Title: Saccharomyces cerevisiae RNA cytidine acetyltransferase (KRE33)

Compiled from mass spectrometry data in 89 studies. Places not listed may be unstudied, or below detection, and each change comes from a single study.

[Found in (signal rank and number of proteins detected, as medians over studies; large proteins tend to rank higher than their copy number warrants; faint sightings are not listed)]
  cultured cells | #760 of 3000 (79 studies, middle half 590 to 1100)
  meiotic cells | #1600 of 2600 (1 study)

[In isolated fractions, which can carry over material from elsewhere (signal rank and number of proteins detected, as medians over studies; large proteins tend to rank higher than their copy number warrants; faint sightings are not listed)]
  cultured cells, chromatin | #110 of 4300 (2 studies, 68 to 150)
  cultured cells, crude membranes | #140 of 3500 (1 study)
  cultured cells, pellet fraction (high molecular weight complexes) | #96 of 830 (1 study)
  cultured cells, ribosomes | #160 of 1900 (1 study)
  cultured cells, 78,000 g pellet | #220 of 2800 (1 study)
  cultured cells, 24,000 g pellet | #250 of 3400 (1 study)
  cultured cells, 12,000 g pellet | #310 of 3600 (1 study)
  cultured cells, nucleus | #330 of 3400 (2 studies, 63 to 590)
  cultured cells, carbonate-washed membranes | #310 of 2900 (1 study)
  cultured cells, 6,000 g pellet | #430 of 4000 (1 study)
  cultured cells, ER membranes, Rtn1 immunoisolation | #320 of 1600 (1 study)
  cultured cells, ER membranes, Elo3 immunoisolation | #370 of 2100 (1 study)
  cultured cells, monosome fraction F1 | #260 of 1000 (1 study)
  cultured cells, polysome fraction F2 (disomes) | #260 of 920 (1 study)
  cultured cells, insoluble fraction | #480 of 3000 (2 studies, 390 to 560)
  cultured cells, 1,000 g pellet | #660 of 3900 (1 study)
  cultured cells, 3,000 g pellet | #740 of 3900 (1 study)
  cultured cells, vacuolar membrane | #680 of 2600 (1 study)
  cultured cells, soluble fraction | #730 of 2700 (1 study)

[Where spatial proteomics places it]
  nucleus | yeast cells

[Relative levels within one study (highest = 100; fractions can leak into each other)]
  fractions of cultured cells: ER membranes, Rtn1 immunoisolation 100, crude membranes 89, carbonate-washed membranes 57, whole 44
  fractions of cultured cells: 78,000 g pellet 100, 24,000 g pellet 80, 12,000 g pellet 62, 6,000 g pellet 54, down to cytosol 15

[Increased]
  2 h recovery vs YPE growth, wild type, in Saccharomyces cerevisiae cells: 1.8× (n=3)

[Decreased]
  tunicamycin (4 h) vs untreated, in wild-type Saccharomyces cerevisiae cells grown in SCD medium: 1.7× (n=4)
  tunicamycin (4 h) vs untreated, in rpn4 deletion cells, in wild-type Saccharomyces cerevisiae cells grown in SCD medium: 1.6× (n=4)
  46 °C for 10 min vs 25 °C, in soluble fraction of Saccharomyces cerevisiae cultures: 10× (n=3)
  46 °C for 30 min vs 25 °C, in soluble fraction of Saccharomyces cerevisiae cultures: quantified only in 25 °C (n=3)
  Zeocin vs untreated, in wild-type cells, in chromatin fraction of alpha-factor G1-arrested Saccharomyces cerevisiae cells: 1.8× (n=3)
  42 °C for 60 min vs 25 °C, Hsf1-depleted Msn2/4-deleted cells, in Saccharomyces cerevisiae cells: 6.6× (n=3)
  Hsf1 depletion with Msn2/Msn4 deletion vs wild type, at 42 °C for 60 min, in Saccharomyces cerevisiae cells: 4.4× (n=3)
  42 °C for 30 min vs 25 °C, Hsf1-depleted Msn2/4-deleted cells, in Saccharomyces cerevisiae anchor-away strain cells: 1.6× (n=3)
  desiccated and rehydrated soluble fraction vs total lysate, in clarified lysate of Saccharomyces cerevisiae BY4742 cells from log-phase culture: 1.6× (n=3)
  ethanol vs glucose as carbon source, wild type, in Saccharomyces cerevisiae cells: 2.1× (n=4)

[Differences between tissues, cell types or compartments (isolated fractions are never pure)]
  pellet vs supernatant fraction, unstressed, in high-speed sedimentation fractions of cross-linked lysate of Saccharomyces cerevisiae cells expressing Myc-tagged Tpk3: 42× higher (n=3)
  Elo3-isolated ER membranes vs whole cell lysate, in Saccharomyces cerevisiae cells expressing Elo3 bait grown in SCD complete medium: 1.4× higher (n=3)
  Rtn1-isolated ER membranes vs whole cell lysate, in Saccharomyces cerevisiae cells expressing Rtn1 bait grown in SCD complete medium: 1.4× higher (n=3)

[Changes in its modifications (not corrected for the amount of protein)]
  S1007 phosphorylation (P53914): nitrogen starvation vs exponential growth, wild type, in Saccharomyces cerevisiae wild-type cells grown in synthetic dextrose complete medium: 2.6× lower (n=6)
  S1010 phosphorylation (P53914): rapamycin for 1 h vs untreated, in npr1 deletion cells, in Saccharomyces cerevisiae cells grown in synthetic dextrose complete medium: 1.7× lower (n=3)
  S1010 phosphorylation (P53914): nitrogen starvation vs exponential growth, wild type, in Saccharomyces cerevisiae wild-type cells grown in synthetic dextrose complete medium: 2.4× lower (n=6)
  S989 phosphorylation (P53914): rapamycin for 1 h vs untreated, in npr1 deletion cells, in Saccharomyces cerevisiae cells grown in synthetic dextrose complete medium: 2.1× lower (n=3)
  S989 phosphorylation (P53914): nitrogen starvation vs exponential growth, wild type, in Saccharomyces cerevisiae wild-type cells grown in synthetic dextrose complete medium: 2.1× lower (n=6)
  T442 phosphorylation (P53914): nitrogen starvation vs exponential growth, wild type, in Saccharomyces cerevisiae wild-type cells grown in synthetic dextrose complete medium: 1.6× lower (n=6)